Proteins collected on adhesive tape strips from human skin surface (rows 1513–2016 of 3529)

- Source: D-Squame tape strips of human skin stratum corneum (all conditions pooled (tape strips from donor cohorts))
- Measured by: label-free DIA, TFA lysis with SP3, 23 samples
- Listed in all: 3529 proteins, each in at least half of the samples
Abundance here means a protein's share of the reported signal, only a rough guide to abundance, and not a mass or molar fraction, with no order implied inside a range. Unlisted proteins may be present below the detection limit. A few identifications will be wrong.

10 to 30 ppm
AADAC; AARS1; ABCF3; ABHD5; ABRAXAS2; ACAP2; ACAT1; ACOT13; ACSL1; ACTG2; ACTR10; ACTR1B; ACYP2; ADA; AK4; AKR1B1; AKR1C2.
AKTIP; ALOXE3; AMPD3; ANG; AP1G1; AP2B1; AP2S1; AP3M1; AP3S1; APPL1; ARFGAP2; ARL1; ARSA; ASPH; ATIC; ATP6V1C1; ATP6V1H.
BACC1; BCCIP; BICDL2; BIN3; BLOC1S1; BNIPL; BOLA2; BPNT2; BROX; CALU; CAMK2G; CAND1; CAPN2; CARS1; CASP1; CASP3; CC2D1A.
CD55; CD74; CDK5RAP3; CERS4; CGN; CHCHD3; CHMP6; CHP1; CHTOP; CLPP; CLPTM1; CLTA; CMAS; CNPY2; COPS5; CORO1B; CPPED1.
CPS1; CPSF6; CPVL; CRISPLD2; CRK; CRNN; CRP; CSDE1; CSE1L; CSRP1; CTBS; CTNND1; CTPS1; CUL4A; CYP51A1; CYRIB; DCTD.
DCTN4; DCTN5; DDAH1; DDI2; DDX19B; DDX60; DEK; DENR; DGKA; DHRS1; DIAPH1; DLAT; DNAJC19; DNAJC3; DNM1L; DPM1; DR1.
DRG1; ECHDC1; EFTUD2; EIF2B2; EIF3G; EIF4A2; EIF4B; EIF4G2; ELAVL1; EMC1; EMC8; EML2; ENAH; ENOPH1; ENY2; EPHX2; EPS8L2.
ERGIC1; ERLIN1; ETFA; ETFB; EXOSC6; F11R; FAH; FAM98A; FGFBP1; FN1; FN3KRP; FUCA1; FUS; FUT3; GALK1; GATD1; GATD3.
GCN1; GDE1; GGPS1; GLB1; GLRX3; GMPPA; GNL1; GORASP2; GPD2; GPHN; GPS1; GPT; GPX1; GRPEL1; GUSB; H1-10; HACD3.
HAT1; HDAC2; HDDC2; HEPHL1; HIBCH; HLA-C; HMGB3; HNRNPUL2; HPCAL1; HSPA4L; HSPBP1; HSPH1; HUWE1; IDI1; IFI35; IL1R2; IL36B.
INPP1; ITPKC; ITSN2; KCTD5; KDSR; KGD4; KRT79; KTN1; KYNU; LAMTOR1; LAMTOR2; LARP1; LIN7C; LIPK; LMO7; LNPEP; LRRC47.
LRRC57; LRRFIP2; LRSAM1; LSM1; LYPLA2; LZIC; M6PR; MACROH2A2; MAGT1; MAN2A1; MANBAL; MAP2K2; MAP2K3; MAP7D1; MAPK14; MAPKAPK3; MARS1.
MAT2B; MATR3; MESD; MFGE8; MGST3; MLEC; MMGT1; MOB1B/MOB1A; MOB2; MOGS; MRPL4; MRPL49; MSMO1; MTCH2; MTPN; MVK; MYCBP2.
MYH2; MYO1D; MYO5B; MYOM2; NAA10; NAGA; NAPG; NAXD; NCLN; NDEL1; NDUFA10; NDUFA12; NDUFA2; NDUFA7; NDUFB7; NDUFB8; NDUFS5.
NEDD8; NHERF1; NIF3L1; NIPSNAP1; NMNAT1; NOP10; NPC1; NPTN; NRBF2; NRDC; NSUN2; NT5C2; NUCB2; NUDCD2; NUDT12; NUP43; OAS3.
OCIAD1; OPLAH; OS9; OSBP; OSTF1; OSTM1; OXCT1; OXSR1; PABPN1; PADI1; PAFAH1B3; PCBD2; PCNA; PDAP1; PDCD5; PDHA1; PDHB.
PDLIM1; PDLIM5; PEX11B; PFDN4; PFDN5; PGK2; PGM3; PHF5A; PIN1; PIP4K2C; PLCB3; PLD3; PPIL1; PPP3CA; PRKACA; PRKAR1A; PRKRA.
PROS1; PRPF40A; PSAT1; PSMD9; PTBP3; PTGES3; PTMA; RAB11FIP1; RAB35; RAB3GAP2; RANBP3; RANBP9; RAP2B; RBM14; RBM39; RCC1; RDX.
REEP5; REPS1; RER1; RIGI; RNASET2; RNF13; RNF39; RNPEP; RNPS1; RPIA; RPS6KB2; RPTN; RRAGC; SARG; SCARB2; SDF2; SEC11C.
SEC23IP; SELENOT; SEMA7A; SEPHS1; SERPINA4; SERPINB9; SF3A2; SF3B1; SF3B2; SF3B3; SGTA; SH3BP1; SH3KBP1; SHMT2; SLC25A1; SLC25A11; SLC27A4.
SLIRP; SLPI; SLURP1; SMARCC2; SMPD4; SNAPIN; SNF8; SNRPA1; SNRPB2; SNRPC; SNX6; SNX9; SON; SPAG9; SPRR2A; SPTLC1; SRI.
SRP19; SRPRA; SRPRB; SRRM1; SSRP1; STAM; STAP2; STAT3; STK10; STOML2; STT3B; STX5; SUCLG1; SUGT1; SUN2; TAOK1; TATDN1.
THEM5; THOP1; TIGAR; TIMM13; TIPRL; TJP1; TLN1; TM9SF3; TM9SF4; TMEM167A; TMEM43; TMPRSS11D; TMPRSS13; TMX2; TOM1L2; TOMM22; TOR1AIP1.
TP53I3; TRAPPC1; TRAPPC2L; TRIM16; TTC1; TXNDC5; TXNRD1; U2AF1; U2SURP; UBE2G1; UBE2H; UBE2M; UBE2R2; UBFD1; UBQLN2; UFL1; UGGT1.
UMPS; UPF1; UPP1; USE1; VPS25; VPS26B; VPS33B; VSIG10L; WASL; WDR77; XPO1; XRN2; ZG16B; ZNF207.

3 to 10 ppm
ACAD9; ADISSP; AFDN; ANXA6; ARHGEF10L; ATAD3A; ATP6V1F; BLOC1S2; BNIP1; CCDC124; CD109; CDC42BPB; CIRBP; CKAP5; COMMD1; COMMD8; COPS8; COX7B.
CSK; CZIB; DDX46; DNAJB12; DPM3; DYNC1LI2; ECI1; ERLEC1; ESRP1; F12; FERMT3; FKBP9; GBE1; GFPT1; GMPS; GSTM2; GTF2A2; HGS.
HRAS; HTATIP2; IDH3G; IPO7; KRT76; LGALS8; MGST1; MIEN1; MRPL47; NAA15; NAT10; NDUFS7; NEMF; NIPSNAP2; NME3; NUMA1; NUP35; NUP93.
OAS2; PGLYRP2; PLK3; POLR1D; PRELID3B; PRNP; PRPF4; PRPF8; RANGAP1; RBBP4; RDH11; RRAGA; SAMD9; SAMHD1; SH3GLB1; SIGMAR1; SMARCA4; SMPD3.
SNRNP70; SYTL1; TMX3; TPP2; TRIP10; UCHL5; UNC45A; VPS37C; VPS4A; XPNPEP1.